Title: methylcrotonoyl-CoA carboxylase (LOC100791763) in Glycine max

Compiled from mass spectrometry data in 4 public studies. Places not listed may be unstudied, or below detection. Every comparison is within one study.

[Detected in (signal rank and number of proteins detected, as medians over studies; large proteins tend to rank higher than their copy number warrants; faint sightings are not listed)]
root: no. 1300 of 5500 (1 study)
seed: no. 1200 of 3500 (1 study)
alternative protein food: no. 1800 of 4300 (1 study)
radicle: no. 1600 of 3100 (1 study)